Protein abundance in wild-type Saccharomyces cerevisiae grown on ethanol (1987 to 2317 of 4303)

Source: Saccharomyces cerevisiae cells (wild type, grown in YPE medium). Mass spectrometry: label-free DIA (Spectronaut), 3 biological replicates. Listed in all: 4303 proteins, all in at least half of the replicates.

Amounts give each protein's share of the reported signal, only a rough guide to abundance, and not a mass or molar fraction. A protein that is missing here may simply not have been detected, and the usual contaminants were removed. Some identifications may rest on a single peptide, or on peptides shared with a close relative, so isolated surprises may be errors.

Gene	Description	Abundance (ppm)
UTP20	U3 small nucleolar RNA-associated protein 20	40
UTP25	U3 small nucleolar RNA-associated protein 25	40
PFK26	6-phosphofructo-2-kinase 1	40
RPS9B	Small ribosomal subunit protein uS4B	40
IVY1	Protein IVY1	40
PIC2	Mitochondrial phosphate carrier protein 2	40
PLB2	Lysophospholipase 2	40
TIM10	Mitochondrial import inner membrane translocase subunit TIM10	40
MTC3	Maintenance of telomere capping protein 3, mitochondrial	40
HCA4	ATP-dependent RNA helicase HCA4	40
ESBP6	Uncharacterized transporter ESBP6	40
CKB2	Casein kinase II subunit beta'	40
ECM31	3-methyl-2-oxobutanoate hydroxymethyltransferase	40
NDC1	Nucleoporin NDC1	40
ERG5	C-22 sterol desaturase ERG5	40
ECM21	Protein ECM21	40
BAR1	Barrierpepsin	39
PDR17	Phosphatidylinositol transfer protein PDR17	39
UTP18	U3 small nucleolar RNA-associated protein 18	39
RRP14	Ribosomal RNA-processing protein 14	39
UBR1	E3 ubiquitin-protein ligase UBR1	39
MSH2	DNA mismatch repair protein MSH2	39
RPM2	Ribonuclease P protein component, mitochondrial	39
ATG20	Autophagy-related protein 20	39
NAS2	Probable 26S proteasome regulatory subunit p27	39
RSC6	Chromatin structure-remodeling complex protein RSC6	39
STE20	Serine/threonine-protein kinase STE20	39
RET3	Coatomer subunit zeta	39
CAT5	5-demethoxyubiquinone hydroxylase, mitochondrial	39
YCR016W	Uncharacterized protein YCR016W	39
MEX67	mRNA export factor MEX67	39
PTM1	Membrane protein PTM1	39
PHA2	Probable prephenate dehydratase	39
KCS1	Inositol hexakisphosphate kinase 1	39
TOM6	Mitochondrial import receptor subunit TOM6	39
MAK3	N-alpha-acetyltransferase 30	39
VPS35	Vacuolar protein sorting-associated protein 35	39
PPH21	Serine/threonine-protein phosphatase PP2A-1 catalytic subunit	39
YDR391C	Uncharacterized protein YDR391C	39
ARP5	Actin-related protein 5	39
SED4	Putative guanine nucleotide-exchange factor SED4	38
BNA4	Kynurenine 3-monooxygenase	38
PRP5	Pre-mRNA-processing ATP-dependent RNA helicase PRP5	38
RET1	DNA-directed RNA polymerase III subunit RPC2	38
OXR1	Oxidation resistance protein 1	38
PTC5	[Pyruvate dehydrogenase [acetyl-transferring]]-phosphatase 1, mitochondrial	38
PLP2	Phosducin-like protein 2	38
ALG5	Dolichyl-phosphate beta-glucosyltransferase	38
MRPL10	Large ribosomal subunit protein uL15m	38
MAK5	ATP-dependent RNA helicase MAK5	38
RAS1	Ras-like protein 1	38
GCD10	tRNA (adenine(58)-N(1))-methyltransferase non-catalytic subunit TRM6	38
USO1	Intracellular protein transport protein USO1	38
SGT1	Protein SGT1	38
DSD1	D-serine dehydratase	38
KRE9	Cell wall synthesis protein KRE9	38
YPK1	Serine/threonine-protein kinase YPK1	38
MRPS18	Small ribosomal subunit protein uS11m	38
CRG1	Probable S-adenosylmethionine-dependent methyltransferase CRG1	38
WHI2	Growth regulation protein	38
LHS1	Heat shock protein 70 homolog LHS1	38
SNX3	Sorting nexin-3	38
EMP46	Protein EMP46	38
SAM3	S-adenosylmethionine permease SAM3	38
BUD27	Bud site selection protein 27	38
RIX7	Ribosome biogenesis ATPase RIX7	38
DRS2	Phospholipid-transporting ATPase DRS2	38
PSP1	Protein PSP1	38
HMG2	3-hydroxy-3-methylglutaryl-coenzyme A reductase 2	38
ECM29	Proteasome component ECM29	37
RSM27	Small ribosomal subunit protein mS33	37
YPI1	Type 1 phosphatases regulator YPI1	37
MRPL22	Large ribosomal subunit protein uL22m	37
MDM20	N-terminal acetyltransferase B complex subunit MDM20	37
LCB4	Sphingoid long chain base kinase 4	37
RIM2	Mitochondrial pyrimidine nucleotide transporter RIM2	37
AEP2	ATPase expression protein 2, mitochondrial	37
YKL107W	Uncharacterized oxidoreductase YKL107W	37
YFR018C	Uncharacterized protein YFR018C	37
UBX7	UBX domain-containing protein 7	37
FAT1	Very long-chain fatty acid transport protein	37
RSM18	Small ribosomal subunit protein bS18m	37
SER2	Phosphoserine phosphatase	37
NAT5	N-alpha-acetyltransferase NAT5	37
SSO1	Protein SSO1	37
ABD1	mRNA cap guanine-N(7) methyltransferase	37
MRPL15	Large ribosomal subunit protein mL57	37
PAN3	PAN2-PAN3 deadenylation complex subunit PAN3	37
DBP6	ATP-dependent RNA helicase DBP6	37
VTI1	t-SNARE VTI1	37
FTR1	Plasma membrane iron permease	37
MEH1	Protein MEH1	37
GSY1	Glycogen [starch] synthase isoform 1	37
NOT5	General negative regulator of transcription subunit 5	37
EMC4	ER membrane protein complex subunit 4	37
SQT1	Ribosome assembly protein SQT1	37
APL6	AP-3 complex subunit beta	37
RFC4	Replication factor C subunit 4	37
RPB9	DNA-directed RNA polymerase II subunit RPB9	37
TPT1	tRNA 2'-phosphotransferase	37
RPB11	DNA-directed RNA polymerase II subunit RPB11	37
GTR2	GTP-binding protein GTR2	37
COX1	Cytochrome c oxidase subunit 1	37
NAT2	Putative N-terminal acetyltransferase 2	37
YNL208W	Uncharacterized protein YNL208W	37
LSM2	LSM complex subunit LSM2	37
YRA2	RNA annealing protein YRA2	37
SAP155	SIT4-associating protein SAP155	37
ECM14	Inactive metallocarboxypeptidase ECM14	37
MHF1	Inner kinetochore subunit MHF1	36
OTU1	Ubiquitin thioesterase OTU1	36
PAM1	Protein PAM1	36
RRP45	Exosome complex component RRP45	36
SPB1	27S pre-rRNA (guanosine(2922)-2'-O)-methyltransferase	36
HRR25	Casein kinase I homolog HRR25	36
FRE7	Ferric/cupric reductase transmembrane component 7	36
COX5B	Cytochrome c oxidase subunit 5B, mitochondrial	36
NOP14	Nucleolar complex protein 14	36
NUP82	Nucleoporin NUP82	36
GIR2	Protein GIR2	36
SAS10	Something about silencing protein 10	36
GTT3	Glutathione transferase 3	36
YDL144C	Uncharacterized protein YDL144C	36
UTP23	rRNA-processing protein UTP23	36
SMB1	Small nuclear ribonucleoprotein-associated protein B	36
CDC15	Cell division control protein 15	36
SNX4	Sorting nexin-4	36
VPS24	Vacuolar protein-sorting-associated protein 24	36
YPT32	GTP-binding protein YPT32/YPT11	36
UBA2	Ubiquitin-activating enzyme E1-like	36
FAP7	Adenylate kinase isoenzyme 6 homolog FAP7	36
MXR2	Peptide methionine sulfoxide reductase 2	36
YNR065C	Uncharacterized membrane glycoprotein YNR065C	36
ERV1	Mitochondrial FAD-linked sulfhydryl oxidase ERV1	36
YAP1	AP-1-like transcription factor YAP1	36
VPS30	Vacuolar protein sorting-associated protein 30	35
SIF2	SIR4-interacting protein SIF2	35
GID8	GID complex subunit 8	35
WHI3	Protein WHI3	35
AGP1	General amino acid permease AGP1	35
MRPL6	Large ribosomal subunit protein uL6m	35
RSR1	Ras-related protein RSR1	35
RAD6	Ubiquitin-conjugating enzyme E2 2	35
MCD4	GPI ethanolamine phosphate transferase 1	35
LEU9	2-isopropylmalate synthase 2, mitochondrial	35
DIM1	Dimethyladenosine transferase	35
BUD6	Bud site selection protein 6	35
SEC6	Exocyst complex component SEC6	35
GPX1	Glutathione peroxidase-like peroxiredoxin 1	35
MRP2	Small ribosomal subunit protein uS14m	35
YDL085C-A	SERF-like protein YDL085C-A	35
PHS1	Very-long-chain (3R)-3-hydroxyacyl-CoA dehydratase PHS1	35
YGL140C	Uncharacterized membrane protein YGL140C	35
WAR1	Weak acid resistance protein 1	35
GLG1	Glycogenin-1	35
ORC6	Origin recognition complex subunit 6	35
YER134C	Putative magnesium-dependent phosphatase YER134C	35
ADP1	Probable ATP-dependent permease	35
OST2	Dolichyl-diphosphooligosaccharide--protein glycosyltransferase subunit OST2	35
MID2	Cell wall integrity sensor MID2	35
SFH1	Chromatin structure-remodeling complex subunit SFH1	35
TAN1	tRNA acetyltransferase TAN1	35
BMS1	Ribosome biogenesis protein BMS1	35
RPC37	DNA-directed RNA polymerase III subunit RPC5	35
ALB1	Ribosome biogenesis protein ALB1	35
HSM3	DNA mismatch repair protein HSM3	35
SIN4	Mediator of RNA polymerase II transcription subunit 16	35
APN1	Apurinic-apyrimidinic endonuclease 1	35
TRM7	tRNA (cytidine(32)/guanosine(34)-2'-O)-methyltransferase	35
PEX14	Peroxisomal membrane protein PEX14	35
SYO1	Synchronized import protein 1	35
KTR4	Probable mannosyltransferase KTR4	35
QNS1	Glutamine-dependent NAD(+) synthetase	35
NOB1	20S-pre-rRNA D-site endonuclease NOB1	35
POL5	rDNA transcriptional regulator POL5	34
COX17	Cytochrome c oxidase copper chaperone	34
ENT5	Epsin-5	34
IRC5	Uncharacterized ATP-dependent helicase IRC5	34
PPZ1	Serine/threonine-protein phosphatase PP-Z1	34
FAR3	Factor arrest protein 3	34
ADR1	Regulatory protein ADR1	34
YNL194C	Uncharacterized plasma membrane protein YNL194C	34
COQ6	Ubiquinone biosynthesis monooxygenase COQ6, mitochondrial	34
KEL3	Kelch repeat-containing protein 3	34
PST1	Cell wall mannoprotein PST1	34
DIP2	U3 small nucleolar RNA-associated protein 12	34
SRB2	Mediator of RNA polymerase II transcription subunit 20	34
NAN1	NET1-associated nuclear protein 1	34
FCF2	rRNA-processing protein FCF2	34
MDR1	GTPase-activating protein GYP2	34
MRPL50	Large ribosomal subunit protein bL9m	34
UFD4	Ubiquitin fusion degradation protein 4	34
IGD1	Inhibitor of glycogen debranching 1	34
IRE1	Serine/threonine-protein kinase/endoribonuclease IRE1	34
SKI6	Exosome complex component SKI6	34
YIP1	Protein transport protein YIP1	34
RSC2	Chromatin structure-remodeling complex subunit RSC2	34
LRP1	Exosome complex protein LRP1	34
KAP120	Importin beta-like protein KAP120	34
PBA1	Proteasome chaperone 1	34
MRPL51	Large ribosomal subunit protein mL43	34
SHE4	SWI5-dependent HO expression protein 4	34
PPT1	Serine/threonine-protein phosphatase T	34
MRPL36	Large ribosomal subunit protein bL31m	34
YKL187C	Uncharacterized protein YKL187C	34
RPC53	DNA-directed RNA polymerase III subunit RPC4	34
YPL067C	Uncharacterized protein YPL067C	34
CDC25	Cell division control protein 25	34
MBA1	Inner membrane mitoribosome receptor MBA1, mitochondrial	34
APL2	AP-1 complex subunit beta-1	34
SHE3	SWI5-dependent HO expression protein 3	34
SUR2	Sphingolipid C4-hydroxylase SUR2	34
DPH2	2-(3-amino-3-carboxypropyl)histidine synthase subunit 2	33
ARE1	Sterol O-acyltransferase 1	33
CNS1	Hsp70/Hsp90 co-chaperone CNS1	33
DET1	Broad-range acid phosphatase DET1	33
AST2	Protein AST2	33
HIS2	Histidinol-phosphatase	33
ECI1	3,2-trans-enoyl-CoA isomerase	33
YCR090C	UPF0587 protein YCR090C	33
TRM2	tRNA (uracil(54)-C(5))-methyltransferase	33
SMD2	Small nuclear ribonucleoprotein Sm D2	33
PCL6	PHO85 cyclin-6	33
KRE6	Beta-glucan synthesis-associated protein KRE6	33
PHO3	Constitutive acid phosphatase	33
SHE2	SWI5-dependent HO expression protein 2	33
IRC15	Increased recombination centers protein 15	33
DRE2	Fe-S cluster assembly protein DRE2	33
CDC8	Thymidylate kinase	33
RIX1	Pre-rRNA-processing protein RIX1	33
TYR1	Prephenate dehydrogenase [NADP(+)]	33
SCO2	Protein SCO2, mitochondrial	33
SKI3	Superkiller protein 3	33
TAF6	SAGA complex/transcription factor TFIID complex subunit TAF6	33
CCA1	CCA tRNA nucleotidyltransferase, mitochondrial	33
YGR117C	Uncharacterized protein YGR117C	33
RPC82	DNA-directed RNA polymerase III subunit RPC3	33
GUP1	Membrane-bound O-acyltransferase GUP1	33
CAB3	Coenzyme A biosynthesis protein 3	33
PAM18	Mitochondrial import inner membrane translocase subunit TIM14	33
SLM5	Asparagine--tRNA ligase, mitochondrial	33
RSC58	Chromatin structure-remodeling complex protein RSC58	33
GIM4	Prefoldin subunit 2	33
VID30	GID complex subunit 1	33
SPC3	Signal peptidase complex subunit 3	33
MRPS12	Small ribosomal subunit protein uS12m	33
CLA4	Serine/threonine-protein kinase CLA4	33
EGO2	Protein EGO2	33
SSU1	Sulfite efflux pump SSU1	32
YPR089W	Dilute domain-containing protein YPR089W	32
YLR419W	Putative ATP-dependent RNA helicase YLR419W	32
ELP4	Elongator complex protein 4	32
RRD2	Serine/threonine-protein phosphatase 2A activator 2	32
CDC34	Ubiquitin-conjugating enzyme E2-34 kDa	32
HOS3	Histone deacetylase HOS3	32
YGL242C	Ankyrin repeat-containing protein YGL242C	32
YNL011C	Uncharacterized protein YNL011C	32
IST1	Vacuolar protein sorting-associated protein IST1	32
ARI1	NADPH-dependent aldehyde reductase ARI1	32
BNA2	Indoleamine 2,3-dioxygenase	32
MIG1	Regulatory protein MIG1	32
HEM1	5-aminolevulinate synthase, mitochondrial	32
SDH5	Succinate dehydrogenase assembly factor 2, mitochondrial	32
FZF1	Zinc finger protein FZF1	32
CDC31	Cell division control protein 31	32
YKL091C	CRAL-TRIO domain-containing protein YKL091C	32
MRP49	Large ribosomal subunit protein mL61	32
IES6	Chromatin-remodeling complex subunit IES6	32
YGL108C	Uncharacterized protein YGL108C	32
CAB1	Pantothenate kinase CAB1	32
PGA2	Processing of GAS1 and ALP protein 2	32
TRM44	tRNA (uracil-O(2)-)-methyltransferase	32
DBF2	Cell cycle protein kinase DBF2	32
DSE4	Glucan endo-1,3-beta-D-glucosidase 1	32
HEL2	E3 ubiquitin-protein ligase HEL2	32
MTR10	mRNA transport regulator MTR10	32
LAC1	Ceramide synthase LAC1	31
SSF2	Ribosome biogenesis protein SSF2	31
CUE2	Endonuclease CUE2	31
SEC3	Exocyst complex component SEC3	31
YCR043C	Uncharacterized protein YCR043C	31
FUS3	Mitogen-activated protein kinase FUS3	31
DCW1	Mannan endo-1,6-alpha-mannosidase DCW1	31
MOB1	DBF2 kinase activator protein MOB1	31
UBX5	UBX domain-containing protein 5	31
PRP19	Pre-mRNA-processing factor 19	31
YVH1	Tyrosine-protein phosphatase YVH1	31
TRM82	tRNA (guanine-N(7)-)-methyltransferase non-catalytic subunit TRM82	31
RRP8	25S rRNA (adenine(645)-N(1))-methyltransferase	31
SGD1	Suppressor of glycerol defect protein 1	31
SCH9	Serine/threonine-protein kinase SCH9	31
BPH1	Beige protein homolog 1	31
NVJ1	Nucleus-vacuole junction protein 1	31
SPO14	Phospholipase D1	31
SDO1	Ribosome maturation protein SDO1	31
SOF1	Protein SOF1	31
NBR9	Endonuclease NBR9	31
LDO45	Lipid droplet organization protein LDO45	31
ATX1	Copper chaperone ATX1	31
TIM18	Mitochondrial import inner membrane translocase subunit TIM18	31
REF2	RNA end formation protein 2	31
NUP188	Nucleoporin NUP188	31
DCP1	mRNA-decapping enzyme subunit 1	31
SMF3	Iron transporter SMF3	31
KIN28	Serine/threonine-protein kinase KIN28	31
SNA3	Protein SNA3	31
GUT1	Glycerol kinase	31
ALG11	GDP-Man:Man(3)GlcNAc(2)-PP-Dol alpha-1,2-mannosyltransferase	31
BPL1	Biotin--protein ligase	31
DBP7	ATP-dependent RNA helicase DBP7	31
TRP1	N-(5'-phosphoribosyl)anthranilate isomerase	31
OCH1	Initiation-specific alpha-1,6-mannosyltransferase	31
CMC2	COX assembly mitochondrial protein 2	31
JSN1	Protein JSN1	31
PTA1	Pre-tRNA-processing protein PTA1	30
MED11	Mediator of RNA polymerase II transcription subunit 11	30
SLT2	Mitogen-activated protein kinase SLT2/MPK1	30
YOR283W	Broad-specificity phosphatase YOR283W	30
SPC2	Signal peptidase complex subunit 2	30
MET10	Sulfite reductase [NADPH] flavoprotein component	30
RRP4	Exosome complex component RRP4	30
YDL157C	Uncharacterized protein YDL157C, mitochondrial	30
MNN11	Probable alpha-1,6-mannosyltransferase MNN11	30
YDL180W	Uncharacterized membrane protein YDL180W	30
UTH1	Probable secreted beta-glucosidase UTH1	30
TCD2	tRNA threonylcarbamoyladenosine dehydratase 2	30
SFT2	Protein transport protein SFT2	30
IMP3	U3 small nucleolar ribonucleoprotein protein IMP3	30
GLE2	mRNA export factor GLE2	30
TFA2	Transcription initiation factor IIE subunit beta	30
YLR345W	Putative 6-phosphofructo-2-kinase/fructose-2,6-bisphosphatase YLR345W	30